## Human plasma lipids 2 hours after a control fat meal compared with fasting

Healthy adults ate a test meal whose fat was a blend of corn, safflower, sunflower and olive oils. Plasma was taken before the meal and 2 h later, and lipids were profiled by reversed-phase LC-MS. After a fatty meal, triacylglycerols from the diet appear in the blood packaged in chylomicrons.

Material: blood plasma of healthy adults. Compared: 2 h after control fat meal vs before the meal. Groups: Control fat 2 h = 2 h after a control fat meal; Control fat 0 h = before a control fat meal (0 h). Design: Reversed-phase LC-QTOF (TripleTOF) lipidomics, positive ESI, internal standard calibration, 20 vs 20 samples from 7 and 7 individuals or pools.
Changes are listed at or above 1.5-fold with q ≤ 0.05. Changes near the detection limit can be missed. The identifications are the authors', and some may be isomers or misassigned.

Of 268 compounds tested, 18 were higher and none lower in “Control fat 2 h” than in “Control fat 0 h”.

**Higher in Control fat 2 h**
metabolite	fold	same_direction_in
TG 42:2	260-fold	20/20
TG 42:1	70-fold	20/20
TG 48:5	53-fold	20/20
TG 44:2	41-fold	20/20
TG 40:1	39-fold	20/20
TG 42:3	39-fold	20/20
TG 46:4	32-fold	20/20
TG 48:4	29-fold	20/20
TG 46:2	16-fold	20/20
TG 44:1	15-fold	20/20
TG 58:3	12-fold	20/20
TG 48:3	11-fold	20/20
TG 46:1	9.8-fold	20/20
TG 56:1	7.4-fold	20/20
TG 40:0	6.8-fold	20/20
TG 44:0	6.8-fold	20/20
TG 42:0	6.5-fold	20/20
TG 56:2	6.2-fold	20/20

Every change is an increase in triacylglycerols. Species with short total chain lengths, such as TG 42:2, TG 42:1, TG 40:1 and TG 44:2, show the largest folds, and a few long, saturated-rich species such as TG 58:3 and TG 56:1 also rise. The same species rise after a borage oil meal, so they reflect eating in general rather than the particular oil blend. The 20 replicates per group are repeat test days from only 7 individuals.